**Pseudomonas aeruginosa Enoyl-[acyl-carrier-protein] reductase [NADH] (fabV)**

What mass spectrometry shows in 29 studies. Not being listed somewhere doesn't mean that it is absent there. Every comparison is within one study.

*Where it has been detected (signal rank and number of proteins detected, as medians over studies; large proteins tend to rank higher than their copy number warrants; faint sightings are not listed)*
cultured cells (Pseudomonas aeruginosa with Pseudomonas phage phiKZ)	no. 100 of 3000 (2 studies, 89 to 120)
cultured cells (Pseudomonas aeruginosa with Pseudomonas phage WCHPA-P1)	no. 190 of 3400 (1 study)
cultured cells	no. 210 of 2600 (21 studies, middle half 140 to 300)
intracellular in epithelial cells (Pseudomonas aeruginosa with Homo sapiens)	no. 270 of 4200 (1 study)
pellicle biofilm	no. 1200 of 1800 (1 study)

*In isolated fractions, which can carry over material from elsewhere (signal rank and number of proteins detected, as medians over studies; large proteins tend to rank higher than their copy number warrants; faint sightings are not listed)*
cultured cells, cell surface	no. 35 of 930 (1 study)
cultured cells, soluble fraction	no. 110 of 2200 (1 study)
cultured cells, membranes	no. 290 of 3600 (1 study)
cultured cells, culture medium	no. 150 of 590 (1 study)
cultured cells, extracellular vesicles	no. 550 of 1800 (1 study)

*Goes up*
oxaborole-resistant mutant 10 vs wild type, in Pseudomonas aeruginosa cultured in LB medium to early stationary phase: 1.6× (n=4)
oxaborole-resistant mutant 11 vs wild type, in Pseudomonas aeruginosa cultured in LB medium to early stationary phase: 1.5× (n=4)
nutrient-replete growth vs 48 h nitrogen starvation, in Pseudomonas aeruginosa UCBPP-PA14 cells in MOPS minimal medium: 2.8× (n=4)

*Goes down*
carbenicillin (4 h) vs untreated 4 h control, in Pseudomonas aeruginosa clinical isolate LESB58 grown in cation-adjusted Mueller-Hinton broth: 2.2× (n=4)
6 h vs 1 h of growth, in Pseudomonas aeruginosa PA14 liquid cultures: 2.2× (n=4)
10 h vs 1 h of growth, in Pseudomonas aeruginosa PA14 liquid cultures: 2.5× (n=4)